# Macaca fascicularis RPLP0, 60S acidic ribosomal protein P0

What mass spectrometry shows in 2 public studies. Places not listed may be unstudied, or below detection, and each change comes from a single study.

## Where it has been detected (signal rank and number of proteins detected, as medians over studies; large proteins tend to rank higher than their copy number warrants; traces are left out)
- spinal cord | rank 910 of 5200 (1 study)
- cerebral cortex | rank 930 of 5300 (1 study)

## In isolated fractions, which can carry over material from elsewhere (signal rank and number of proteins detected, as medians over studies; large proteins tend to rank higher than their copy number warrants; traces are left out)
- cerebral cortex, synaptosomes | rank 860 of 7900 (1 study)